== Group XIIB secretory phospholipase A2-like protein (PLA2G12B) in Homo sapiens ==

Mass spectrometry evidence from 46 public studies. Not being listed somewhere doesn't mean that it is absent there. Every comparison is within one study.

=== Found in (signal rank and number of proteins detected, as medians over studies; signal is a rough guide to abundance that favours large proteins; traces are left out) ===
primary hepatocytes: rank 1400 of 4900 (3 studies, 940 to 2000)
Huh7 cells (Homo sapiens with Dengue virus): rank 840 of 1800 (1 study)
induced hepatocytes: rank 1600 of 5900 (1 study)
Huh7 cells (Homo sapiens with Poliovirus): rank 1000 of 1800 (1 study)
jejunal enterocytes: rank 1900 of 6200 (1 study)
C3A cells: rank 1500 of 3400 (1 study)
jejunal mucosa: rank 2300 of 6400 (1 study)
hepatocyte spheroids: rank 1700 of 3400 (2 studies, 1500 to 1900)
Huh7 cells (Homo sapiens with Zika virus): rank 1300 of 1800 (1 study)
liver: rank 2200 of 4900 (11 studies, middle half 2000 to 2500)
HepG2 cells: rank 2800 of 7900 (8 studies, middle half 2100 to 3500)
liver spheroids: rank 2500 of 5900 (1 study)
hepatocytes: rank 2100 of 3500 (7 studies, 1500 to 2300)
Hep3B2.1-7 cells: rank 3100 of 6600 (1 study)
Caco-2 cells: rank 2600 of 4200 (1 study)
Huh7 cells: rank 3600 of 7600 (5 studies, 170 to 4900)
Huh7 cells (Homo sapiens with Severe acute respiratory syndrome coronavirus 2): rank 3300 of 5900 (2 studies, 2600 to 3900)
intestinal organoid monolayers (Homo sapiens with microbial community): rank 3800 of 6300 (1 study)

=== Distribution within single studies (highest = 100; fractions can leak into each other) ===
hepatocytes 100, Kupffer cells 9

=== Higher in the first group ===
day 9 of differentiation vs day 0 iPSCs [human Ff-I01 iPSCs differentiated into hepatocyte-like cells in 2D culture]: 4.6× (n=3)
day 11 of differentiation vs day 0 iPSCs [human Ff-I01 iPSCs differentiated into hepatocyte-like cells in 2D culture]: 43× (n=3)
day 13 of differentiation vs day 0 iPSCs [human Ff-I01 iPSCs differentiated into hepatocyte-like cells in 2D culture]: 100× (n=3)
day 17 of differentiation vs day 0 iPSCs [human Ff-I01 iPSCs differentiated into hepatocyte-like cells in 2D culture]: 210× (n=2)
day 21 of differentiation vs day 0 iPSCs [human Ff-I01 iPSCs differentiated into hepatocyte-like cells in 2D culture]: 180× (n=3)
apical-out suspension culture vs Matrigel culture, both in differentiation medium for 6 days [human jejunal enteroids derived from adult stem cells]: 8.8× (n=4)
hepatocellular carcinoma vs intrahepatic cholangiocarcinoma on normal liver [fresh-frozen tumour tissue from patients with liver or bile duct cancers]: 14× (n=6)

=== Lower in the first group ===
3D culture vs 2D culture [human C3A hepatocellular carcinoma cells]: 1.9× (n=3)
Zika virus infection vs mock, in empty-vector control cells [human Huh7.5 hepatoma cells transduced with lentivirus]: 1.8× (n=4)
dengue virus 2 infection vs mock, in empty-vector control cells [human Huh7.5 hepatoma cells transduced with lentivirus]: 1.6× (n=5)
hepatocellular carcinoma tumor vs adjacent non-tumor tissue [liver tissue from patients with hepatocellular carcinoma]: 2.5× (n=124)
hepatocellular carcinoma tumor vs adjacent non-tumorous liver [immune cell-depleted cell pellets (tumor, hepatocyte and stromal cells) from liver tissue of patients with hepatocellular carcinoma]: 1.9× (n=29)
severe alcohol-related hepatitis vs healthy liver [RIPA-soluble protein fraction of human liver tissue]: 1.9× (n=11)
squamous cell carcinoma vs adenocarcinoma [early-stage non-small cell lung cancer tumours]: 2.3× (n=32)

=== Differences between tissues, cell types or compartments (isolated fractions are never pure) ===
hepatic stellate cells vs hepatocytes [Homo sapiens]: quantified only in Hepatocytes (n=3)
liver sinusoidal endothelial cells vs hepatocytes [Homo sapiens]: quantified only in Hepatocytes (n=3)